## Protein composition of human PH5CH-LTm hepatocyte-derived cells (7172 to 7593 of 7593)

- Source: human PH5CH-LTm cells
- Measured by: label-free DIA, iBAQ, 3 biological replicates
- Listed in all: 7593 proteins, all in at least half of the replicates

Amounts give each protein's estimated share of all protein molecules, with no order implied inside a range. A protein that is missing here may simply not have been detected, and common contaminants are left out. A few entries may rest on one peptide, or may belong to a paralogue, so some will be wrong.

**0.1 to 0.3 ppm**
- ABRAXAS1 (BRCA1-A complex subunit Abraxas 1)
- ACAD10 (Acyl-CoA dehydrogenase family member 10)
- ACAD11 (Acyl-CoA dehydrogenase family member 11)
- ADCK5 (Uncharacterized aarF domain-containing protein kinase 5)
- ADNP2 (Activity-dependent neuroprotector homeobox protein 2)
- ADPRH (ADP-ribosylhydrolase ARH1)
- AGTPBP1 (Cytosolic carboxypeptidase 1)
- AHI1 (Jouberin)
- AKAP5 (A-kinase anchor protein 5)
- AKR1D1 (Aldo-keto reductase family 1 member D1)
- ALG6 (Dolichyl pyrophosphate Man9GlcNAc2 alpha-1,3-glucosyltransferase)
- ALX4 (Homeobox protein aristaless-like 4)
- ANK3 (Ankyrin-3)
- ANKK1 (Ankyrin repeat and protein kinase domain-containing protein 1)
- ANKRD10 (Ankyrin repeat domain-containing protein 10)
- ANKRD11 (Ankyrin repeat domain-containing protein 11)
- ANKRD44 (Serine/threonine-protein phosphatase 6 regulatory ankyrin repeat subunit B)
- ATF3 (Cyclic AMP-dependent transcription factor ATF-3)
- BCKDHB (2-oxoisovalerate dehydrogenase subunit beta, mitochondrial)
- BCL9 (B-cell CLL/lymphoma 9 protein)
- BRCA2 (Breast cancer type 2 susceptibility protein)
- BTRC (F-box/WD repeat-containing protein 1A)
- CBX2 (Chromobox protein homolog 2)
- CDK11A (Cyclin-dependent kinase 11A)
- CDK19 (Cyclin-dependent kinase 19)
- CHD9 (Chromodomain-helicase-DNA-binding protein 9)
- CHFR (E3 ubiquitin-protein ligase CHFR)
- CITED2 (Cbp/p300-interacting transactivator 2)
- CLEC11A (C-type lectin domain family 11 member A)
- CNNM2 (Metal transporter CNNM2)
- CNTRL (Centriolin)
- COLGALT2 (Procollagen galactosyltransferase 2)
- COMP (Cartilage oligomeric matrix protein)
- CPAP (Centrosomal P4.1-associated protein)
- CYTH2 (Cytohesin-2)
- DAAM1 (Disheveled-associated activator of morphogenesis 1)
- DCBLD1 (Discoidin, CUB and LCCL domain-containing protein 1)
- DCLK1 (Serine/threonine-protein kinase DCLK1)
- DCLK2 (Serine/threonine-protein kinase DCLK2)
- DENND4A (C-myc promoter-binding protein)
- DGKH (Diacylglycerol kinase eta)
- DLG3 (Disks large homolog 3)
- DMWD (Dystrophia myotonica WD repeat-containing protein)
- DNA2 (DNA replication ATP-dependent helicase/nuclease DNA2)
- DNAI4 (Dynein axonemal intermediate chain 4)
- DNAJB5 (DnaJ homolog subfamily B member 5)
- DNAJC12 (DnaJ homolog subfamily C member 12)
- DOK1 (Docking protein 1)
- DOLPP1 (Dolichyldiphosphatase 1)
- DQX1 (ATP-dependent RNA helicase homolog DQX1)
- DTNA (Dystrobrevin alpha)
- DYM (Dymeclin)
- EME1 (Structure-specific endonuclease subunit EME1)
- EPG5 (Ectopic P granules protein 5 homolog)
- EPSTI1 (Epithelial-stromal interaction protein 1)
- ERICH1 (Glutamate-rich protein 1)
- F2RL1 (Proteinase-activated receptor 2)
- FAM171A1 (Protein FAM171A1)
- FAM234B (Protein FAM234B)
- FANCB (Fanconi anemia group B protein)
- FBXO21 (F-box only protein 21)
- FEM1B (Protein fem-1 homolog B)
- FHDC1 (FH2 domain-containing protein 1)
- FNIP1 (Folliculin-interacting protein 1)
- FOXO1 (Forkhead box protein O1)
- FPGS (Folylpolyglutamate synthase, mitochondrial)
- FRS2 (Fibroblast growth factor receptor substrate 2)
- GAS6 (Growth arrest-specific protein 6)
- GGT5 (Glutathione hydrolase 5 proenzyme)
- GIGYF1 (GRB10-interacting GYF protein 1)
- GLCE (D-glucuronyl C5-epimerase)
- GLI3 (Transcriptional activator GLI3)
- GPANK1 (G patch domain and ankyrin repeat-containing protein 1)
- GRB7 (Growth factor receptor-bound protein 7)
- GRIA3 (Glutamate receptor 3)
- GSE1 (Genetic suppressor element 1)
- HDAC8 (Histone deacetylase 8)
- HFE (Hereditary hemochromatosis protein)
- HMBOX1 (Homeobox-containing protein 1)
- HOGA1 (4-hydroxy-2-oxoglutarate aldolase, mitochondrial)
- HOMER1 (Homer protein homolog 1)
- HOMEZ (Homeobox and leucine zipper protein Homez)
- ICE1 (Little elongation complex subunit 1)
- ING1 (Inhibitor of growth protein 1)
- IPMK (Inositol polyphosphate multikinase)
- ITFG2 (KICSTOR complex protein ITFG2)
- JAG1 (Protein jagged-1)
- KBTBD4 (Kelch repeat and BTB domain-containing protein 4)
- KDM5B (Lysine-specific demethylase 5B)
- KIAA1549 (UPF0606 protein KIAA1549)
- KIF16B (Kinesin-like protein KIF16B)
- KIF1A (Kinesin-like protein KIF1A)
- KIF5C (Kinesin heavy chain isoform 5C)
- KIZ (Centrosomal protein kizuna)
- KLHL5 (Kelch-like protein 5)
- L3MBTL3 (Lethal(3)malignant brain tumor-like protein 3)
- LHCGR (Lutropin-choriogonadotropic hormone receptor)
- LIMK2 (LIM domain kinase 2)
- LMTK2 (Serine/threonine-protein kinase LMTK2)
- LPAR1 (Lysophosphatidic acid receptor 1)
- LRRC14 (Leucine-rich repeat-containing protein 14)
- LRRC8D (Volume-regulated anion channel subunit LRRC8D)
- LTBP2 (Latent-transforming growth factor beta-binding protein 2)
- LZTS3 (Leucine zipper putative tumor suppressor 3)
- MADD (MAP kinase-activating death domain protein)
- MAP3K3 (Mitogen-activated protein kinase kinase kinase 3)
- MAP3K6 (Mitogen-activated protein kinase kinase kinase 6)
- MAPKAP1 (Target of rapamycin complex 2 subunit MAPKAP1)
- MARF1 (Meiosis regulator and mRNA stability factor 1)
- MASP1 (Mannan-binding lectin serine protease 1)
- MBLAC1 (Metallo-beta-lactamase domain-containing protein 1)
- MCC (Colorectal mutant cancer protein)
- MCF2L (Guanine nucleotide exchange factor DBS)
- MFSD6 (Major facilitator superfamily domain-containing protein 6)
- MGLL (Monoglyceride lipase)
- MIIP (Migration and invasion-inhibitory protein)
- MIS18BP1 (Mis18-binding protein 1)
- MMRN2 (Multimerin-2)
- MOB3A (MOB kinase activator 3A)
- MOCS1 (Molybdenum cofactor biosynthesis protein 1)
- MRNIP (MRN complex-interacting protein)
- MRPS18C (Small ribosomal subunit protein bS18m)
- MSANTD7 (Myb/SANT-like DNA-binding domain-containing protein 7)
- MTCL3 (Microtubule cross-linking factor 3)
- MYO5B (Unconventional myosin-Vb)
- MYO9A (Unconventional myosin-IXa)
- NAB1 (NGFI-A-binding protein 1)
- NAV2 (Neuron navigator 2)
- NBEAL1 (Neurobeachin-like protein 1)
- NBEAL2 (Neurobeachin-like protein 2)
- NDUFAF6 (NADH dehydrogenase (ubiquinone) complex I, assembly factor 6)
- NEGR1 (Neuronal growth regulator 1)
- NEIL2 (Endonuclease 8-like 2)
- NEK4 (Serine/threonine-protein kinase Nek4)
- NEURL4 (Neuralized-like protein 4)
- NFATC3 (Nuclear factor of activated T-cells, cytoplasmic 3)
- NOCT (Nocturnin)
- NRP2 (Neuropilin-2)
- NUAK2 (NUAK family SNF1-like kinase 2)
- NUDT18 (8-oxo-dGDP phosphatase NUDT18)
- OMA1 (Metalloendopeptidase OMA1, mitochondrial)
- OSBPL6 (Oxysterol-binding protein-related protein 6)
- OTUD3 (OTU domain-containing protein 3)
- PALD1 (Paladin)
- PAN3 (PAN2-PAN3 deadenylation complex subunit PAN3)
- PCGF5 (Polycomb group RING finger protein 5)
- PHF20L1 (PHD finger protein 20-like protein 1)
- PICK1 (PRKCA-binding protein)
- PIK3C2B (Phosphatidylinositol 4-phosphate 3-kinase C2 domain-containing subunit beta)
- PIK3CB (Phosphatidylinositol 4,5-bisphosphate 3-kinase catalytic subunit beta isoform)
- PIKFYVE (1-phosphatidylinositol 3-phosphate 5-kinase)
- PLA2G4D (Cytosolic phospholipase A2 delta)
- PLAU (Urokinase-type plasminogen activator)
- PLCD4 (1-phosphatidylinositol 4,5-bisphosphate phosphodiesterase delta-4)
- PLK4 (Serine/threonine-protein kinase PLK4)
- POC1A (POC1 centriolar protein homolog A)
- PPP1R3A (Protein phosphatase 1 regulatory subunit 3A)
- PRIMPOL (DNA-directed primase/polymerase protein)
- PRKAB2 (5'-AMP-activated protein kinase subunit beta-2)
- PRXL2C (Peroxiredoxin-like 2C)
- PSEN2 (Presenilin-2)
- PTPRS (Receptor-type tyrosine-protein phosphatase S)
- PUS10 (tRNA pseudouridine synthase Pus10)
- RAD51D (DNA repair protein RAD51 homolog 4)
- RAPGEF1 (Rap guanine nucleotide exchange factor 1)
- RAPGEF6 (Rap guanine nucleotide exchange factor 6)
- RC3H2 (Roquin-2)
- RCHY1 (RING finger and CHY zinc finger domain-containing protein 1)
- RGPD5 (RANBP2-like and GRIP domain-containing protein 5/6)
- RGS12 (Regulator of G-protein signaling 12)
- RHBDF2 (Inactive rhomboid protein 2)
- RLF (Zinc finger protein Rlf)
- RNASEL (2-5A-dependent ribonuclease)
- RNF10 (E3 ubiquitin-protein ligase RNF10)
- RPGR (X-linked retinitis pigmentosa GTPase regulator)
- RPS6KC1 (Ribosomal protein S6 kinase delta-1)
- RSPRY1 (RING finger and SPRY domain-containing protein 1)
- RUNDC1 (RUN domain-containing protein 1)
- SCARA3 (Scavenger receptor class A member 3)
- SCG2 (Secretogranin-2)
- SECISBP2L (Selenocysteine insertion sequence-binding protein 2-like)
- SEMA7A (Semaphorin-7A)
- SESTD1 (SEC14 domain and spectrin repeat-containing protein 1)
- SH3BP2 (SH3 domain-binding protein 2)
- SH3BP5 (SH3 domain-binding protein 5)
- SHROOM3 (Protein Shroom3)
- SIAE (Sialate O-acetylesterase)
- SIK2 (Serine/threonine-protein kinase SIK2)
- SIPA1L1 (Signal-induced proliferation-associated 1-like protein 1)
- SLC16A10 (Monocarboxylate transporter 10)
- SLC25A35 (Solute carrier family 25 member 35)
- SLC46A1 (Proton-coupled folate transporter)
- SLC9A1 (Sodium/hydrogen exchanger 1)
- SLFN14 (Protein SLFN14)
- SLX4 (Structure-specific endonuclease subunit SLX4)
- SMCR8 (Guanine nucleotide exchange protein SMCR8)
- SMOX (Spermine oxidase)
- SNX19 (Sorting nexin-19)
- SOCS2 (Suppressor of cytokine signaling 2)
- SP6 (Transcription factor Sp6)
- SPG11 (Spatacsin)
- SPTBN2 (Spectrin beta chain, non-erythrocytic 2)
- SREBF2 (Sterol regulatory element-binding protein 2)
- SSX2IP (Afadin- and alpha-actinin-binding protein)
- ST3GAL6 (Type 2 lactosamine alpha-2,3-sialyltransferase)
- STARD9 (StAR-related lipid transfer protein 9)
- TAF1 (Transcription initiation factor TFIID subunit 1)
- TAPT1 (Transmembrane anterior posterior transformation protein 1 homolog)
- TBC1D12 (TBC1 domain family member 12)
- TBC1D8 (TBC1 domain family member 8)
- TBCK (TBC domain-containing protein kinase-like protein)
- TEAD3 (Transcriptional enhancer factor TEF-5)
- TENT2 (Poly(A) RNA polymerase GLD2)
- TFDP3 (Transcription factor Dp family member 3)
- TGFBR3 (Transforming growth factor beta receptor type 3)
- THAP3 (THAP domain-containing protein 3)
- TMEM51 (Transmembrane protein 51)
- TMEM59 (Transmembrane protein 59)
- TNFAIP1 (BTB/POZ domain-containing adapter for CUL3-mediated RhoA degradation protein 2)
- TNFAIP3 (Tumor necrosis factor alpha-induced protein 3)
- TNRC18 (Trinucleotide repeat-containing gene 18 protein)
- TRAPPC10 (Trafficking protein particle complex subunit 10)
- TRIM60 (Tripartite motif-containing protein 60)
- TTC12 (Tetratricopeptide repeat protein 12)
- TTC31 (Tetratricopeptide repeat protein 31)
- TTC7A (Tetratricopeptide repeat protein 7A)
- TTC8 (Tetratricopeptide repeat protein 8)
- TUBE1 (Tubulin epsilon chain)
- TYW1 (S-adenosyl-L-methionine-dependent tRNA 4-demethylwyosine synthase TYW1)
- UBN2 (Ubinuclein-2)
- UBTD2 (Ubiquitin domain-containing protein 2)
- ULK3 (Serine/threonine-protein kinase ULK3)
- VGLL4 (Transcription cofactor vestigial-like protein 4)
- WASH6P (WAS protein family homolog 6)
- WASHC2C (WASH complex subunit 2C)
- WDTC1 (WD and tetratricopeptide repeats protein 1)
- WIPF1 (WAS/WASL-interacting protein family member 1)
- WNT5A (Protein Wnt-5a)
- WWC1 (Protein KIBRA)
- ZBTB38 (Zinc finger and BTB domain-containing protein 38)
- ZC3H10 (Zinc finger CCCH domain-containing protein 10)
- ZCCHC13 (Zinc finger CCHC domain-containing protein 13)
- ZER1 (Protein zer-1 homolog)
- ZFHX3 (Zinc finger homeobox protein 3)
- ZFP62 (Zinc finger protein 62 homolog)
- ZNF124 (Zinc finger protein 124)
- ZNF277 (Zinc finger protein 277)
- ZNF292 (Zinc finger protein 292)
- ZNF556 (Zinc finger protein 556)
- ZNF655 (Zinc finger protein 655)
- ZNF8 (Zinc finger protein 8)
- ZNF883 (Zinc finger protein 883)

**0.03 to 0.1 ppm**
- ACTN2 (Alpha-actinin-2)
- ADAM19 (Disintegrin and metalloproteinase domain-containing protein 19)
- ADAT1 (tRNA-specific adenosine deaminase 1)
- AGO4 (Protein argonaute-4)
- ARHGAP32 (Rho GTPase-activating protein 32)
- ARHGEF5 (Rho guanine nucleotide exchange factor 5)
- ASPM (Abnormal spindle-like microcephaly-associated protein)
- ATXN7 (Ataxin-7)
- BCOR (BCL-6 corepressor)
- BCORL1 (BCL-6 corepressor-like protein 1)
- BLTP2 (Bridge-like lipid transfer protein family member 2)
- BMP1 (Bone morphogenetic protein 1)
- BNC1 (Zinc finger protein basonuclin-1)
- BNC2 (Zinc finger protein basonuclin-2)
- BRD10 (Uncharacterized bromodomain-containing protein 10)
- BTN3A3 (Butyrophilin subfamily 3 member A3)
- CAPN8 (Calpain-8)
- CC2D2A (Coiled-coil and C2 domain-containing protein 2A)
- CCDC18 (Coiled-coil domain-containing protein 18)
- CENPL (Centromere protein L)
- CEP152 (Centrosomal protein of 152 kDa)
- CFAP54 (Cilia- and flagella-associated protein 54)
- CHD6 (Chromodomain-helicase-DNA-binding protein 6)
- CHST7 (Carbohydrate sulfotransferase 7)
- CLEC16A (Protein CLEC16A)
- CLOCK (Circadian locomoter output cycles protein kaput)
- CNST (Consortin)
- CSPP1 (Centrosome and spindle pole-associated protein 1)
- CTNNA2 (Catenin alpha-2)
- CYFIP2 (Cytoplasmic FMR1-interacting protein 2)
- DCHS2 (Protocadherin-23)
- DGKD (Diacylglycerol kinase delta)
- DIXDC1 (Dixin)
- DNAAF2 (Protein kintoun)
- DNAH1 (Dynein axonemal heavy chain 1)
- DYNC2H1 (Cytoplasmic dynein 2 heavy chain 1)
- EVPL (Envoplakin)
- FANCA (Fanconi anemia group A protein)
- GNA14 (Guanine nucleotide-binding protein subunit alpha-14)
- GPRASP2 (G-protein coupled receptor-associated sorting protein 2)
- H2AX (Histone H2AX)
- HIVEP1 (Zinc finger protein 40)
- INPP4B (Inositol polyphosphate 4-phosphatase type II)
- ITGA9 (Integrin alpha-9)
- ITPKC (Inositol-trisphosphate 3-kinase C)
- ITPR1 (Inositol 1,4,5-trisphosphate-gated calcium channel ITPR1)
- KDM3A (Lysine-specific demethylase 3A)
- KMT2C (Histone-lysine N-methyltransferase 2C)
- LILRA4 (Leukocyte immunoglobulin-like receptor subfamily A member 4)
- MAP3K1 (Mitogen-activated protein kinase kinase kinase 1)
- MAU2 (MAU2 chromatid cohesion factor homolog)
- MINDY4 (Probable ubiquitin carboxyl-terminal hydrolase MINDY-4)
- MTIF3 (Translation initiation factor IF-3, mitochondrial)
- MYNN (Myoneurin)
- NEO1 (Neogenin)
- NEU3 (Sialidase-3)
- NHSL2 (NHS-like protein 2)
- NIN (Ninein)
- NPHP3 (Nephrocystin-3)
- NRDE2 (Nuclear exosome regulator NRDE2)
- NRG1 (Pro-neuregulin-1, membrane-bound isoform)
- NSD1 (Histone-lysine N-methyltransferase, H3 lysine-36 specific)
- NYNRIN (Protein NYNRIN)
- OAS2 (2'-5'-oligoadenylate synthase 2)
- PANK1 (Pantothenate kinase 1)
- PHACTR1 (Phosphatase and actin regulator 1)
- PHLPP1 (PH domain leucine-rich repeat-containing protein phosphatase 1)
- PIK3AP1 (Phosphoinositide 3-kinase adapter protein 1)
- PLAUR (Urokinase plasminogen activator surface receptor)
- PLCG2 (1-phosphatidylinositol 4,5-bisphosphate phosphodiesterase gamma-2)
- PLEKHM1 (Pleckstrin homology domain-containing family M member 1)
- PPIP5K1 (Inositol hexakisphosphate and diphosphoinositol-pentakisphosphate kinase 1)
- PPP2R3A (Serine/threonine-protein phosphatase 2A regulatory subunit B'' subunit alpha)
- PPRC1 (Peroxisome proliferator-activated receptor gamma coactivator-related protein 1)
- PREX1 (Phosphatidylinositol 3,4,5-trisphosphate-dependent Rac exchanger 1 protein)
- PRICKLE3 (Prickle planar cell polarity protein 3)
- PTPN3 (Tyrosine-protein phosphatase non-receptor type 3)
- RALGAPA2 (Ral GTPase-activating protein subunit alpha-2)
- RBL2 (Retinoblastoma-like protein 2)
- RC3H1 (Roquin-1)
- RFX7 (DNA-binding protein RFX7)
- RGPD1 (RANBP2-like and GRIP domain-containing protein 1)
- RIC1 (Guanine nucleotide exchange factor subunit RIC1)
- RNF168 (E3 ubiquitin-protein ligase RNF168)
- SASH1 (SAM and SH3 domain-containing protein 1)
- SBF2 (Myotubularin-related protein 13)
- SCAPER (S phase cyclin A-associated protein in the endoplasmic reticulum)
- SENP5 (Sentrin-specific protease 5)
- SETD1B (Histone-lysine N-methyltransferase SETD1B)
- SIAH2 (E3 ubiquitin-protein ligase SIAH2)
- SLC12A6 (Solute carrier family 12 member 6)
- SLC19A2 (Thiamine transporter 1)
- SLC25A21 (Mitochondrial 2-oxodicarboxylate carrier)
- SLC35A1 (CMP-sialic acid transporter)
- SLC43A1 (Large neutral amino acids transporter small subunit 3)
- SLC7A2 (Cationic amino acid transporter 2)
- SNAP25 (Synaptosomal-associated protein 25)
- SNX29 (Sorting nexin-29)
- SPEG (Striated muscle preferentially expressed protein kinase)
- SRSF12 (Serine/arginine-rich splicing factor 12)
- SS18L1 (Calcium-responsive transactivator)
- ST18 (Suppression of tumorigenicity 18 protein)
- STARD3 (StAR-related lipid transfer protein 3)
- SVEP1 (Sushi, von Willebrand factor type A, EGF and pentraxin domain-containing protein 1)
- TBC1D1 (TBC1 domain family member 1)
- THEMIS2 (Protein THEMIS2)
- TNXB (Tenascin-X)
- TOB2 (Protein Tob2)
- TRAF4 (TNF receptor-associated factor 4)
- TRAK2 (Trafficking kinesin-binding protein 2)
- TRIM46 (Tripartite motif-containing protein 46)
- TRPM4 (Transient receptor potential cation channel subfamily M member 4)
- TSPAN2 (Tetraspanin-2)
- TTC21B (Tetratricopeptide repeat protein 21B)
- TTN (Titin)
- UBE3B (Ubiquitin-protein ligase E3B)
- UGT2A2 (UDP-glucuronosyltransferase 2A2)
- UGT2B28 (UDP-glucuronosyltransferase 2B28)
- USP43 (Ubiquitin carboxyl-terminal hydrolase 43)
- VPS13B (Intermembrane lipid transfer protein VPS13B)
- WDFY3 (WD repeat and FYVE domain-containing protein 3)
- WWC3 (Protein WWC3)
- XYLT1 (Xylosyltransferase 1)
- ZBED4 (Zinc finger BED domain-containing protein 4)
- ZBTB4 (Zinc finger and BTB domain-containing protein 4)
- ZC3H12A (Endoribonuclease ZC3H12A)
- ZEB1 (Zinc finger E-box-binding homeobox 1)
- ZFP2 (Zinc finger protein ZFP2)
- ZFPM1 (Zinc finger protein ZFPM1)
- ZNF121 (Zinc finger protein 121)
- ZNF131 (Zinc finger protein 131)
- ZNF239 (Zinc finger protein 239)
- ZNF462 (Zinc finger protein 462)
- ZNF503 (Zinc finger protein 503)
- ZNF646 (Zinc finger protein 646)
- ZNF891 (Zinc finger protein 891)

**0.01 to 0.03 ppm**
- ABCC11 (ATP-binding cassette sub-family C member 11)
- ABTB2 (Ankyrin repeat and BTB/POZ domain-containing protein 2)
- ALMS1 (Centrosome-associated protein ALMS1)
- ANKRD33B (Ankyrin repeat domain-containing protein 33B)
- BDP1 (Transcription factor TFIIIB component B'' homolog)
- BMPR2 (Bone morphogenetic protein receptor type-2)
- C1orf21 (Uncharacterized protein C1orf21)
- CCDC28A (Coiled-coil domain-containing protein 28A)
- CEP95 (Centrosomal protein of 95 kDa)
- GMCL1 (Germ cell-less protein-like 1)
- GRAMD4 (GRAM domain-containing protein 4)
- HROB (Homologous recombination OB-fold protein)
- ILDR2 (Immunoglobulin-like domain-containing receptor 2)
- KIF3C (Kinesin-like protein KIF3C)
- LRRC10 (Leucine-rich repeat-containing protein 10)
- MUS81 (Structure-specific endonuclease subunit MUS81)
- NOTCH3 (Neurogenic locus notch homolog protein 3)
- PCDHGA5 (Protocadherin gamma-A5)
- REST (RE1-silencing transcription factor)
- SPTB (Spectrin beta chain, erythrocytic)
- SREBF1 (Sterol regulatory element-binding protein 1)
- TEP1 (Telomerase protein component 1)
- UBN1 (Ubinuclein-1)
- ZBTB17 (Zinc finger and BTB domain-containing protein 17)
- ZC3H6 (Zinc finger CCCH domain-containing protein 6)
- ZFYVE26 (Zinc finger FYVE domain-containing protein 26)

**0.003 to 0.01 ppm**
- BTK (Tyrosine-protein kinase BTK)
- CARD6 (Caspase recruitment domain-containing protein 6)
- FAT4 (Protocadherin Fat 4)
- HECTD4 (Probable E3 ubiquitin-protein ligase HECTD4)
- IQSEC2 (IQ motif and SEC7 domain-containing protein 2)
- NBEA (Neurobeachin)
- ZNF658 (Zinc finger protein 658)

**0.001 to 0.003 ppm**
- TTLL3 (Tubulin monoglycylase TTLL3)